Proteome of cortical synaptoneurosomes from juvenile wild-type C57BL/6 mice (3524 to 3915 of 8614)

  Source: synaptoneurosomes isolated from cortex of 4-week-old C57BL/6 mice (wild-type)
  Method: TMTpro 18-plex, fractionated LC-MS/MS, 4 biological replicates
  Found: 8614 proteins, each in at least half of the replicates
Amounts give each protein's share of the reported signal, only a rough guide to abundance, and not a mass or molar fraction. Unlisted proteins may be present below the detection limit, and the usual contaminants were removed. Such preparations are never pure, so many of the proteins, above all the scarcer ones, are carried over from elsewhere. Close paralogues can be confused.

3524. Celf4 [Q7TSY6] — 60 ppm, known location: nucleus and cytoplasm
3525. S100b [P50114] — 60 ppm, known location: cytoplasm and nucleus
3526. Tmem121b [Q99MX7] — 60 ppm
3527. Cpne9 [Q1RLL3] — 60 ppm
3528. Nup58 [Q8R332] — 60 ppm, known location: nucleus and nuclear pore complex
3529. Pgrmc2 [Q80UU9] — 60 ppm, known location: membrane and nucleus
3530. Csmd3 [Q80T79] — 60 ppm, known location: cell membrane
3531. Pafah1b3 [Q61205] — 60 ppm, known location: cytoplasm
3532. Elmod1 [Q3V1U8] — 60 ppm
3533. Sel1l [Q9Z2G6] — 60 ppm, known location: endoplasmic reticulum
3534. Slitrk2 [Q810C0] — 60 ppm, known location: membrane and cell membrane
3535. Guf1 [Q8C3X4] — 60 ppm, known location: mitochondrion
3536. Bsdc1 [Q80Y55] — 60 ppm
3537. Stk11 [Q9WTK7] — 60 ppm, known location: nucleus and cytoplasm
3538. Ncln [Q8VCM8] — 60 ppm, known location: endoplasmic reticulum
3539. Slc7a2 [P18581] — 60 ppm, known location: cell membrane
3540. Chtop [Q9CY57] — 60 ppm, known location: nucleus and nucleolus
3541. Slc25a15 [Q9WVD5] — 60 ppm, known location: mitochondrion
3542. Prkra [Q9WTX2] — 60 ppm, known location: cytoplasm and perinuclear region
3543. Nkiras1 [Q8CEC5] — 60 ppm, known location: cytoplasm
3544. Pigt [Q8BXQ2] — 60 ppm, known location: endoplasmic reticulum
3545. Chid1 [Q922Q9] — 60 ppm, known location: secreted and lysosome
3546. Arfip1 [G5E8V9] — 60 ppm, known location: Golgi
3547. Entpd3 [Q8BFW6] — 60 ppm, known location: cell membrane
3548. Tmod3 [Q9JHJ0] — 60 ppm, known location: cytoplasm and cytoskeleton
3549. Msto1 [Q2YDW2] — 60 ppm, known location: mitochondrion and cytoplasm
3550. Anapc5 [Q8BTZ4] — 59 ppm, known location: nucleus and cytoplasm
3551. Pdxdc1 [Q99K01] — 59 ppm
3552. Mto1 [Q923Z3] — 59 ppm, known location: mitochondrion
3553. Ca1 [P13634] — 59 ppm, known location: cytoplasm
3554. Tcp11l1 [Q8BTG3] — 59 ppm
3555. Eif2b3 [B1AUN2] — 59 ppm
3556. Zc3h15 [Q3TIV5] — 59 ppm, known location: cytoplasm and nucleus
3557. Senp7 [Q8BUH8] — 59 ppm, known location: cytoplasm
3558. Tnpo1 [Q8BFY9] — 59 ppm, known location: cytoplasm and nucleus
3559. Maea [Q4VC33] — 59 ppm, known location: cytoplasm and nucleus
3560. Rpl21 [O09167] — 59 ppm, known location: cytoplasm and cytosol
3561. Nudt9 [Q8BVU5] — 59 ppm, known location: mitochondrion
3562. Smarca2 [Q6DIC0] — 59 ppm, known location: nucleus
3563. Acadsb [Q9DBL1] — 59 ppm, known location: mitochondrion
3564. Mtpap [Q9D0D3] — 59 ppm, known location: cytoplasm and mitochondrion
3565. Ralyl [Q8BTF8] — 59 ppm
3566. Tmx4 [Q8C0L0] — 59 ppm, known location: nucleus and endoplasmic reticulum
3567. Cemip2 [Q5FWI3] — 59 ppm, known location: cell membrane
3568. Neto1 [Q8R4I7] — 59 ppm, known location: membrane and postsynaptic density membrane
3569. Bicd2 [Q921C5] — 59 ppm, known location: Golgi and cytoplasm
3570. Prkcz [Q02956] — 59 ppm, known location: cytoplasm and endosome
3571. Gpt [Q8QZR5] — 59 ppm, known location: cytoplasm
3572. Cacng3 [Q9JJV5] — 59 ppm, known location: membrane
3573. Igbp1 [Q61249] — 59 ppm, known location: cytoplasm
3574. Macrod2 [Q3UYG8] — 59 ppm, known location: nucleus
3575. Hspa13 [Q8BM72] — 59 ppm, known location: microsome and endoplasmic reticulum
3576. Creld1 [Q91XD7] — 59 ppm, known location: membrane
3577. Snx32 [Q80ZJ7] — 59 ppm
3578. Usp46 [P62069] — 59 ppm, known location: cytoplasm
3579. Sipa1l2 [Q80TE4] — 59 ppm
3580. Sh3bgrl2 [Q8BG73] — 59 ppm, known location: nucleus
3581. Ptbp2 [Q91Z31] — 59 ppm, known location: nucleus
3582. Mvk [Q9R008] — 59 ppm, known location: cytoplasm and peroxisome
3583. Rabggtb [P53612] — 59 ppm
3584. Sidt1 [Q6AXF6] — 59 ppm, known location: membrane
3585. Sepsecs [Q6P6M7] — 58 ppm, known location: cytoplasm
3586. Gnpat [P98192] — 58 ppm, known location: peroxisome
3587. Cst3 [P21460] — 58 ppm, known location: secreted
3588. Flrt2 [Q8BLU0] — 58 ppm, known location: cell membrane and endoplasmic reticulum
3589. Phospho1 [Q8R2H9] — 58 ppm, known location: extracellular vesicle
3590. Hnrnpf [Q9Z2X1] — 58 ppm, known location: nucleus and nucleoplasm
3591. Pef1 [Q8BFY6] — 58 ppm, known location: cytoplasm and endoplasmic reticulum
3592. Slc7a5 [Q9Z127] — 58 ppm, known location: apical cell membrane and cell membrane
3593. Nt5c1a [A3KFX0] — 58 ppm, known location: cytoplasm
3594. Aars2 [Q14CH7] — 58 ppm, known location: mitochondrion
3595. Inpp5b [Q8K337] — 58 ppm, known location: cytoplasm and cytosol
3596. Unc79 [Q0KK59] — 58 ppm, known location: cell membrane
3597. Inpp4b [Q6P1Y8] — 58 ppm
3598. Tbc1d15 [Q9CXF4] — 58 ppm, known location: cytoplasm
3599. Rilpl1 [Q9JJC6] — 58 ppm, known location: cytoplasm and cytosol
3600. Iah1 [Q9DB29] — 58 ppm
3601. Lrrc75a [Q7TSF4] — 58 ppm
3602. Epdr1 [Q99M71] — 58 ppm, known location: lysosome and secreted
3603. Fig4 [Q91WF7] — 58 ppm, known location: endosome membrane
3604. Gstm7 [Q80W21] — 58 ppm, known location: cytoplasm
3605. Coil [Q5SU73] — 58 ppm, known location: nucleus and cajal body
3606. Mesd [Q9ERE7] — 58 ppm, known location: endoplasmic reticulum
3607. Map3k10 [Q66L42] — 58 ppm
3608. Exd2 [Q8VEG4] — 58 ppm, known location: mitochondrion and nucleus
3609. H1-4 [P43274] — 58 ppm, known location: nucleus and chromosome
3610. Syngr1 [O55100] — 58 ppm, known location: cytoplasmic vesicle and secretory vesicle
3611. Coa7 [Q921H9] — 58 ppm, known location: mitochondrion
3612. Kif13b [A0A286YCV9] — 58 ppm
3613. Myorg [Q69ZQ1] — 58 ppm, known location: nucleus and endoplasmic reticulum
3614. Mrps6 [P58064] — 58 ppm, known location: mitochondrion
3615. Acap3 [A2ADA6] — 58 ppm
3616. Evi5 [E9PWR7] — 58 ppm
3617. Hm13 [Q9D8V0] — 58 ppm, known location: endoplasmic reticulum and membrane
3618. Luc7l3 [Q5SUF2] — 58 ppm, known location: nucleus
3619. Smarcd1 [Q61466] — 58 ppm, known location: nucleus
3620. Pafah1b2 [Q61206] — 58 ppm, known location: cytoplasm
3621. Cisd2 [Q9CQB5] — 58 ppm, known location: endoplasmic reticulum and mitochondrion
3622. As3mt [Q91WU5] — 58 ppm, known location: cytoplasm and cytosol
3623. Opa3 [Q505D7] — 58 ppm, known location: mitochondrion
3624. Vps37c [Q8R105] — 58 ppm, known location: late endosome membrane
3625. Ctnnbl1 [Q9CWL8] — 58 ppm, known location: nucleus
3626. D17h6s53e [Q9Z1R4] — 58 ppm
3627. Mrpl47 [Q8K2Y7] — 58 ppm, known location: mitochondrion
3628. Vti1b [O88384] — 58 ppm, known location: early endosome membrane and late endosome membrane
3629. Hspbp1 [Q99P31] — 58 ppm
3630. Dtd1 [Q9DD18] — 58 ppm, known location: nucleus and cytoplasm
3631. Dlg5 [E9Q9R9] — 57 ppm, known location: cell junction and cell membrane
3632. Sun1 [Q9D666] — 57 ppm, known location: nucleus and cytoplasmic vesicle
3633. Tagln2 [Q9WVA4] — 57 ppm
3634. Clcc1 [Q99LI2] — 57 ppm, known location: endoplasmic reticulum
3635. Chmp1b1 [Q99LU0] — 57 ppm, known location: cytoplasm and cytosol
3636. Odr4 [Q4PJX1] — 57 ppm, known location: membrane
3637. Lama1 [P19137] — 57 ppm, known location: secreted and extracellular space
3638. Minpp1 [Q9Z2L6] — 57 ppm, known location: endoplasmic reticulum and secreted
3639. Htra1 [Q9R118] — 57 ppm, known location: cell membrane and secreted
3640. Scfd2 [Q8BTY8] — 57 ppm
3641. Mrpl4 [Q9DCU6] — 57 ppm, known location: mitochondrion
3642. Slc25a10 [Q9QZD8] — 57 ppm, known location: mitochondrion
3643. Alg1 [Q921Q3] — 57 ppm, known location: endoplasmic reticulum
3644. Olfm2 [Q8BM13] — 57 ppm, known location: secreted and synapse
3645. Nup37 [Q9CWU9] — 57 ppm, known location: chromosome and centromere
3646. Rpl18 [P35980] — 57 ppm, known location: cytoplasm and cytosol
3647. Mvb12b [Q6KAU4] — 57 ppm, known location: endosome and late endosome membrane
3648. Tmem43 [Q9DBS1] — 57 ppm, known location: endoplasmic reticulum and nucleus
3649. Cr1l [Q64735] — 57 ppm, known location: membrane
3650. Arhgef10l [A2AWP8] — 57 ppm, known location: cytoplasm
3651. Pycr3 [Q9DCC4] — 57 ppm, known location: cytoplasm
3652. Farsa [Q8C0C7] — 57 ppm, known location: cytoplasm
3653. Cc2d1b [Q8BRN9] — 57 ppm, known location: nucleus
3654. Sncg [Q9Z0F7] — 57 ppm, known location: cytoplasm and perinuclear region
3655. Rnf31 [Q924T7] — 57 ppm, known location: cytoplasm
3656. Mri1 [Q9CQT1] — 57 ppm, known location: cytoplasm and nucleus
3657. Nptx2 [O70340] — 57 ppm, known location: secreted
3658. Tbca [P48428] — 57 ppm, known location: cytoplasm and cytoskeleton
3659. Pex6 [Q99LC9] — 57 ppm, known location: cytoplasm and cytosol
3660. Faf1 [P54731] — 57 ppm, known location: nucleus
3661. Elavl2 [Q60899] — 57 ppm
3662. Bag2 [Q91YN9] — 57 ppm
3663. Gprc5b [Q923Z0] — 57 ppm, known location: cell membrane and cytoplasmic vesicle membrane
3664. Ptprk [P35822] — 57 ppm, known location: membrane
3665. Ube2v2 [Q9D2M8] — 57 ppm
3666. Tomm40l [Q9CZR3] — 57 ppm, known location: mitochondrion
3667. Ptges3 [Q9R0Q7] — 56 ppm, known location: cytoplasm
3668. Wwp1 [Q8BZZ3] — 56 ppm, known location: cytoplasm and cell membrane
3669. Erlec1 [Q8VEH8] — 56 ppm, known location: endoplasmic reticulum
3670. Dnajc19 [Q9CQV7] — 56 ppm, known location: mitochondrion
3671. Mme [Q61391] — 56 ppm, known location: cell membrane
3672. Sf3a2 [Q62203] — 56 ppm, known location: nucleus
3673. Hnmt [Q91VF2] — 56 ppm, known location: cytoplasm
3674. Atrnl1 [Q6A051] — 56 ppm, known location: cell membrane
3675. Rbm17 [Q8JZX4] — 56 ppm, known location: nucleus
3676. Lpcat1 [Q3TFD2] — 56 ppm, known location: endoplasmic reticulum and Golgi
3677. Champ1 [Q8K327] — 56 ppm, known location: nucleus and chromosome
3678. Tcea1 [P10711] — 56 ppm, known location: nucleus
3679. Rell2 [Q8BRJ3] — 56 ppm, known location: cell membrane
3680. Cox7c [P17665] — 56 ppm, known location: mitochondrion
3681. Kpna1 [Q60960] — 56 ppm, known location: cytoplasm and nucleus
3682. Cald1 [E9QA15] — 56 ppm
3683. Lss [Q8BLN5] — 56 ppm, known location: endoplasmic reticulum
3684. Tomm5 [B1AXP6] — 56 ppm, known location: mitochondrion
3685. Nos1ap [Q9D3A8] — 56 ppm, known location: cell projection and filopodium
3686. Rpl34 [Q9D1R9] — 56 ppm, known location: cytoplasm and cytosol
3687. Camk1 [Q91YS8] — 56 ppm, known location: cytoplasm and nucleus
3688. Slc9a7 [Q8BLV3] — 56 ppm, known location: Golgi and recycling endosome membrane
3689. Fryl [F8VQ05] — 56 ppm
3690. Jpt1 [P97825] — 56 ppm, known location: nucleus and cytoplasm
3691. Mdp1 [Q9D967] — 56 ppm
3692. Tanc1 [Q0VGY8] — 56 ppm, known location: postsynaptic density
3693. Ppt1 [O88531] — 56 ppm, known location: lysosome and secreted
3694. Plrg1 [Q922V4] — 56 ppm, known location: nucleus
3695. Stt3a [P46978] — 56 ppm, known location: endoplasmic reticulum
3696. Irf3 [P70671] — 56 ppm, known location: cytoplasm and nucleus
3697. Ybx1 [P62960] — 56 ppm, known location: cytoplasm and nucleus
3698. Spred1 [Q924S8] — 56 ppm, known location: cell membrane and membrane
3699. Stat5b/Stat5a [P42232] — 55 ppm, known location: cytoplasm and nucleus
3700. Tbc1d7 [Q9D0K0] — 55 ppm, known location: lysosome and cytoplasmic vesicle
3701. Rpl28 [P41105] — 55 ppm, known location: cytoplasm
3702. Penk [P22005] — 55 ppm, known location: cytoplasmic vesicle and secretory vesicle
3703. Ppm1l [Q8BHN0] — 55 ppm, known location: membrane
3704. Trappc1 [Q5NCF2] — 55 ppm, known location: Golgi and endoplasmic reticulum
3705. Atp5mj [P56379] — 55 ppm, known location: mitochondrion
3706. Adcyap1r1 [P70205] — 55 ppm, known location: cell membrane
3707. Abhd11 [Q8K4F5] — 55 ppm, known location: mitochondrion
3708. Fnta [Q61239] — 55 ppm
3709. Erh [P84089] — 55 ppm, known location: nucleus
3710. Bola2 [Q8BGS2] — 55 ppm, known location: cytoplasm and nucleus
3711. Jph1 [Q9ET80] — 55 ppm, known location: cell membrane and endoplasmic reticulum
3712. Mindy2 [Q6PDI6] — 55 ppm
3713. Ddx50 [Q99MJ9] — 55 ppm, known location: nucleus and nucleolus
3714. Wwox [Q91WL8] — 55 ppm, known location: cytoplasm and nucleus
3715. Grsf1 [Q8C5Q4] — 55 ppm, known location: mitochondrion
3716. Denr [Q9CQJ6] — 55 ppm, known location: cytoplasm
3717. Stx16 [Q8BVI5] — 55 ppm, known location: Golgi
3718. Shfl [Q8CAK3] — 55 ppm, known location: cytoplasm and nucleus
3719. AW551984 [Q8BGF0] — 55 ppm
3720. Samd4b [Q80XS6] — 55 ppm, known location: cytoplasm and nucleus
3721. Nup50 [Q9JIH2] — 55 ppm, known location: nucleus and nuclear pore complex
3722. Mrps34 [Q9JIK9] — 55 ppm, known location: mitochondrion
3723. Actl6b [Q99MR0] — 55 ppm, known location: nucleus
3724. Abl1 [P00520] — 55 ppm, known location: cytoplasm and cytoskeleton
3725. Fam185a [Q7TPD2] — 55 ppm
3726. Entpd2 [O55026] — 55 ppm, known location: cell membrane
3727. Gmppa [Q922H4] — 55 ppm, known location: cytoplasm
3728. Slc25a31 [Q3V132] — 55 ppm, known location: mitochondrion and membrane
3729. Selenoo [Q9DBC0] — 55 ppm, known location: mitochondrion
3730. Lamtor1 [Q9CQ22] — 55 ppm, known location: lysosome and late endosome membrane
3731. Rtn4r [Q99PI8] — 55 ppm, known location: cell membrane and membrane raft
3732. Arl6 [O88848] — 55 ppm, known location: cell projection and cilium membrane
3733. Ppil1 [Q9D0W5] — 55 ppm, known location: nucleus
3734. Golga5 [Q9QYE6] — 55 ppm, known location: Golgi
3735. Cth [Q8VCN5] — 55 ppm, known location: cytoplasm
3736. Tial1 [P70318] — 55 ppm, known location: nucleus and cytoplasm
3737. Isca1 [Q9D924] — 55 ppm, known location: mitochondrion
3738. Rfk [Q8CFV9] — 55 ppm, known location: cytoplasm
3739. Ccdc90b [Q8C3X2] — 55 ppm, known location: mitochondrion
3740. Tmem9b [Q9JJR8] — 55 ppm, known location: lysosome and early endosome membrane
3741. Ccm2 [Q8K2Y9] — 55 ppm, known location: cytoplasm
3742. Cdk18 [Q04899] — 55 ppm
3743. Emc7 [Q9EP72] — 55 ppm, known location: endoplasmic reticulum
3744. Susd2 [Q9DBX3] — 55 ppm, known location: cell membrane
3745. Nt5e [Q61503] — 55 ppm, known location: cell membrane
3746. Clcn4 [Q61418] — 55 ppm, known location: early endosome membrane and late endosome membrane
3747. Rad21 [Q61550] — 54 ppm, known location: nucleus and chromosome
3748. Arid2 [E9Q7E2] — 54 ppm, known location: nucleus
3749. Enpp2 [Q9R1E6] — 54 ppm, known location: secreted
3750. Becn1 [O88597] — 54 ppm, known location: cytoplasm and Golgi
3751. Rab24 [P35290] — 54 ppm, known location: cytoplasm and cytosol
3752. Borcs5 [Q9D920] — 54 ppm, known location: lysosome
3753. Srprb [P47758] — 54 ppm, known location: endoplasmic reticulum
3754. Fbxl18 [F8VQK6] — 54 ppm
3755. Aarsd1 [Q3THG9] — 54 ppm, known location: cytoplasm
3756. Adnp [Q9Z103] — 54 ppm, known location: nucleus and chromosome
3757. Slc30a1 [Q60738] — 54 ppm, known location: cell membrane and basolateral cell membrane
3758. Ralgps1 [A2AR50] — 54 ppm, known location: cytoplasm and cell membrane
3759. Homer3 [Q99JP6] — 54 ppm, known location: cytoplasm and postsynaptic density
3760. Dennd4c [A6H8H2] — 54 ppm, known location: cytoplasmic vesicle membrane and cell membrane
3761. Mrpl11 [Q9CQF0] — 54 ppm, known location: mitochondrion
3762. Kcnb1 [Q03717] — 54 ppm, known location: cell membrane and perikaryon
3763. Blvrb [Q923D2] — 54 ppm, known location: cytoplasm
3764. Ecsit [Q9QZH6] — 54 ppm, known location: cytoplasm and nucleus
3765. Enoph1 [Q8BGB7] — 54 ppm, known location: cytoplasm and nucleus
3766. Tsr2 [Q8C8T8] — 54 ppm
3767. Rwdd1 [Q9CQK7] — 54 ppm
3768. Arpin [Q9D0A3] — 54 ppm, known location: cell projection and lamellipodium
3769. Snx19 [Q6P4T1] — 54 ppm, known location: early endosome membrane and cytoplasmic vesicle membrane
3770. Arxes2/Arxes1 [C0HK80] — 54 ppm, known location: endoplasmic reticulum
3771. Lmcd1 [Q8VEE1] — 54 ppm, known location: cytoplasm and nucleus
3772. Rpl36 [P47964] — 54 ppm, known location: cytoplasm and cytosol
3773. Mfsd4a [Q6PDC8] — 54 ppm, known location: membrane
3774. Pde12 [Q3TIU4] — 54 ppm, known location: mitochondrion
3775. Kcnq5 [Q9JK45] — 54 ppm, known location: cell membrane
3776. Lrrc8d [Q8BGR2] — 54 ppm, known location: cell membrane and endoplasmic reticulum
3777. Enpep [P16406] — 54 ppm, known location: cell membrane
3778. Nmt1 [O70310] — 54 ppm, known location: cytoplasm and cytosol
3779. Stmn3 [O70166] — 54 ppm, known location: Golgi and cell projection
3780. Stx5 [Q8K1E0] — 54 ppm, known location: endoplasmic reticulum and Golgi
3781. Spock1 [Q62288] — 54 ppm, known location: secreted and extracellular space
3782. Fkbp3 [Q62446] — 54 ppm, known location: nucleus
3783. Prkg1 [P0C605] — 54 ppm, known location: cytoplasm
3784. Flrt3 [Q8BGT1] — 54 ppm, known location: cell membrane and presynaptic cell membrane
3785. Surf4 [Q64310] — 54 ppm, known location: endoplasmic reticulum and Golgi
3786. Ermp1 [Q3UVK0] — 54 ppm, known location: endoplasmic reticulum
3787. Hook1 [Q8BIL5] — 54 ppm, known location: cytoplasm and cytoskeleton
3788. Fez1 [Q8K0X8] — 53 ppm, known location: cytoplasm and cytoskeleton
3789. Mta2 [Q9R190] — 53 ppm, known location: nucleus
3790. Tyw5 [A2RSX7] — 53 ppm
3791. Dcaf8 [Q8N7N5] — 53 ppm, known location: nucleus and cytoplasm
3792. Pcsk1 [P63239] — 53 ppm, known location: cytoplasmic vesicle and secretory vesicle
3793. Mkln1 [O89050] — 53 ppm, known location: cytoplasm and cytosol
3794. Gpaa1 [Q9WTK3] — 53 ppm, known location: endoplasmic reticulum
3795. Gm2a [Q60648] — 53 ppm, known location: lysosome
3796. Tnrc6b [Q8BKI2] — 53 ppm, known location: cytoplasm and p-body
3797. Ttc3 [O88196] — 53 ppm, known location: nucleus and cytoplasm
3798. Vps37b [Q8R0J7] — 53 ppm, known location: late endosome membrane
3799. Mcur1 [Q9CXD6] — 53 ppm, known location: mitochondrion
3800. Elp3 [Q9CZX0] — 53 ppm, known location: cytoplasm and nucleus
3801. Chga [P26339] — 53 ppm, known location: cytoplasmic vesicle and secretory vesicle
3802. Eef1b [O70251] — 53 ppm
3803. Ptp4a1 [Q63739] — 53 ppm, known location: cell membrane and early endosome
3804. Sar1a [P36536] — 53 ppm, known location: endoplasmic reticulum and Golgi
3805. Oxsm [Q9D404] — 53 ppm, known location: mitochondrion
3806. Nipbl [Q6KCD5] — 53 ppm, known location: nucleus and chromosome
3807. Frmd8 [Q3UFK8] — 53 ppm, known location: cytoplasm and cytosol
3808. Cwc22 [Q8C5N3] — 53 ppm, known location: nucleus
3809. Acp1 [Q9D358] — 53 ppm, known location: cytoplasm
3810. Naa10 [Q9QY36] — 53 ppm, known location: cytoplasm and nucleus
3811. Dnajb12 [Q9QYI4] — 53 ppm, known location: endoplasmic reticulum and nucleus
3812. Mrps25 [Q9D125] — 53 ppm, known location: mitochondrion
3813. Frs2 [Q8C180] — 53 ppm, known location: membrane
3814. Tceal5 [Q8CCT4] — 53 ppm, known location: nucleus
3815. Zc3h18 [Q0P678] — 53 ppm, known location: nucleus
3816. Fam110b [Q8C739] — 53 ppm, known location: cytoplasm and cytoskeleton
3817. Rtf1 [A2AQ19] — 53 ppm, known location: nucleus and nucleoplasm
3818. Gamt [O35969] — 53 ppm, known location: cell projection and microvillus
3819. Carhsp1 [Q9CR86] — 53 ppm, known location: cytoplasm and p-body
3820. Rragb [Q6NTA4] — 53 ppm, known location: cytoplasm and lysosome
3821. Gfus [P23591] — 53 ppm
3822. Comt [O88587] — 53 ppm, known location: cytoplasm and cell membrane
3823. Arpp21 [Q9DCB4] — 53 ppm, known location: cytoplasm
3824. Dnajb14 [Q149L6] — 53 ppm, known location: endoplasmic reticulum and nucleus
3825. Lamp1 [P11438] — 52 ppm, known location: lysosome and endosome membrane
3826. Ankrd34a [B2RW11] — 52 ppm
3827. Anapc2 [Q8BZQ7] — 52 ppm
3828. Ift122 [Q6NWV3] — 52 ppm, known location: cell projection and cilium
3829. Coq8a [Q60936] — 52 ppm, known location: mitochondrion
3830. Setd3 [Q91WC0] — 52 ppm, known location: cytoplasm and nucleus
3831. Map4k3 [Q99JP0] — 52 ppm
3832. Klhl22 [Q99JN2] — 52 ppm, known location: cytoplasm and cytosol
3833. Rps5 [P97461] — 52 ppm, known location: cytoplasm and nucleus
3834. Mfge8 [P21956] — 52 ppm, known location: membrane and secreted
3835. Csad [Q9DBE0] — 52 ppm
3836. Rbck1 [Q9WUB0] — 52 ppm
3837. Fcho2 [Q3UQN2] — 52 ppm, known location: membrane and clathrin-coated pit
3838. Glrx [Q9QUH0] — 52 ppm, known location: cytoplasm
3839. Cdh8 [P97291] — 52 ppm, known location: cell membrane
3840. Igsf3 [Q6ZQA6] — 52 ppm, known location: membrane
3841. Fermt3 [Q8K1B8] — 52 ppm, known location: cell projection and podosome
3842. Mmp17 [Q9R0S3] — 52 ppm, known location: cell membrane and secreted
3843. Cstf3 [Q99LI7] — 52 ppm, known location: nucleus
3844. Pld1 [Q9Z280] — 52 ppm, known location: cytoplasm and perinuclear region
3845. Snx15 [Q91WE1] — 52 ppm, known location: cytoplasm and membrane
3846. Rpl31 [P62900] — 52 ppm, known location: cytoplasm
3847. Gabra2 [P26048] — 52 ppm, known location: postsynaptic cell membrane and cell membrane
3848. Mpc1 [P63030] — 52 ppm, known location: mitochondrion
3849. Gigyf2 [Q6Y7W8] — 52 ppm
3850. Mief1 [Q8BGV8] — 52 ppm, known location: mitochondrion
3851. Slc25a42 [Q8R0Y8] — 52 ppm, known location: mitochondrion
3852. Syngr3 [Q8R191] — 52 ppm, known location: cytoplasmic vesicle and secretory vesicle
3853. Uros [P51163] — 52 ppm, known location: cytoplasm and cytosol
3854. Wdr41 [Q3UDP0] — 52 ppm, known location: cytoplasm
3855. Rhof [Q8BYP3] — 52 ppm, known location: cell membrane and cytoplasm
3856. Cnot3 [Q8K0V4] — 52 ppm, known location: nucleus and cytoplasm
3857. Tspyl4 [Q8VD63] — 52 ppm
3858. Ccdc9 [Q8VC31] — 52 ppm
3859. Otud5 [Q3U2S4] — 52 ppm, known location: nucleus
3860. Erap1 [Q9EQH2] — 52 ppm, known location: endoplasmic reticulum
3861. Ip6k1 [Q6PD10] — 52 ppm, known location: cytoplasm and nucleus
3862. Slc20a1 [Q61609] — 52 ppm, known location: cell membrane
3863. Sntb2 [Q61235] — 52 ppm, known location: membrane and cytoplasmic vesicle
3864. Commd8 [Q9CZG3] — 52 ppm, known location: cytoplasm and nucleus
3865. Tex264 [E9Q137] — 52 ppm, known location: endoplasmic reticulum and cytoplasmic vesicle
3866. Map3k7 [Q62073] — 52 ppm, known location: cytoplasm and cell membrane
3867. Lzic [Q8K3C3] — 52 ppm
3868. Palm3 [A2TJV2] — 52 ppm, known location: cytoplasm and cell membrane
3869. Ctsl [P06797] — 52 ppm, known location: lysosome and apical cell membrane
3870. Cavin2 [Q63918] — 52 ppm, known location: cytoplasm and cytosol
3871. Pisd [Q8BSF4] — 52 ppm, known location: mitochondrion and cytoplasm
3872. Uckl1 [Q91YL3] — 52 ppm, known location: cytoplasm and nucleus
3873. Myg1 [Q9JK81] — 52 ppm, known location: nucleus and nucleoplasm
3874. Gng7 [Q61016] — 51 ppm, known location: cell membrane
3875. Plin3 [Q9DBG5] — 51 ppm, known location: lipid droplet and endosome membrane
3876. Mast4 [Q811L6] — 51 ppm, known location: cytoplasm
3877. Rnf112 [Q96DY5] — 51 ppm, known location: membrane and cytoplasm
3878. Sqstm1 [Q64337] — 51 ppm, known location: cytoplasmic vesicle and autophagosome
3879. Kirrel2 [Q7TSU7] — 51 ppm, known location: cell membrane
3880. Mrpl38 [Q8K2M0] — 51 ppm, known location: mitochondrion
3881. Snx16 [Q8C080] — 51 ppm, known location: early endosome membrane and late endosome membrane
3882. Gpr37l1 [Q99JG2] — 51 ppm, known location: cell membrane and cell projection
3883. Bzw2 [Q91VK1] — 51 ppm, known location: cytoplasm
3884. Clstn3 [Q99JH7] — 51 ppm, known location: postsynaptic cell membrane and endoplasmic reticulum
3885. Emc8 [O70378] — 51 ppm, known location: endoplasmic reticulum
3886. Sdhaf2 [Q8C6I2] — 51 ppm, known location: mitochondrion
3887. Ttc5 [Q99LG4] — 51 ppm, known location: nucleus and cytoplasm
3888. Pik3ca [P42337] — 51 ppm
3889. Pik3c2a [Q61194] — 51 ppm, known location: cell membrane and cytoplasmic vesicle
3890. Slc13a5 [Q67BT3] — 51 ppm, known location: cell membrane
3891. Lamtor2 [Q9JHS3] — 51 ppm, known location: late endosome membrane and lysosome
3892. Fam234b [Q8BYI8] — 51 ppm, known location: membrane and Golgi
3893. Afg1l [Q3V384] — 51 ppm, known location: mitochondrion
3894. Gas2l1 [Q8JZP9] — 51 ppm, known location: cytoplasm and cytoskeleton
3895. Abi3 [Q8BYZ1] — 51 ppm, known location: cytoplasm
3896. Nxf1 [Q99JX7] — 51 ppm, known location: nucleus and nucleoplasm
3897. Fgb [Q8K0E8] — 51 ppm, known location: secreted
3898. Miga2 [Q8BK03] — 51 ppm, known location: mitochondrion
3899. Rps25 [P62852] — 51 ppm, known location: cytoplasm
3900. Ggps1 [Q9WTN0] — 51 ppm, known location: cytoplasm and perinuclear region
3901. Slc25a24 [Q8BMD8] — 51 ppm, known location: mitochondrion
3902. Nacad [Q5SWP3] — 51 ppm, known location: cytoplasm and nucleus
3903. Dzip3 [Q7TPV2] — 50 ppm, known location: cytoplasm
3904. Parl [Q5XJY4] — 50 ppm, known location: mitochondrion and nucleus
3905. Aamdc [Q8R0P4] — 50 ppm, known location: cytoplasm
3906. S1pr1 [O08530] — 50 ppm, known location: cell membrane and endosome
3907. Raf1 [Q99N57] — 50 ppm, known location: cytoplasm and cell membrane
3908. Tstd3 [Q9D0B5] — 50 ppm
3909. Epb41l4b [Q9JMC8] — 50 ppm, known location: cytoplasm and cell junction
3910. Shoc2 [O88520] — 50 ppm, known location: cytoplasm and nucleus
3911. Ogfrl1 [Q8VE52] — 50 ppm
3912. Csnk1e [Q9JMK2] — 50 ppm, known location: cytoplasm and nucleus
3913. Slc24a4 [Q8CGQ8] — 50 ppm, known location: cell membrane and cytoplasm
3914. Osbpl10 [S4R1M9] — 50 ppm, known location: cytoplasm and cytoskeleton
3915. Cntfr [O88507] — 50 ppm, known location: cell membrane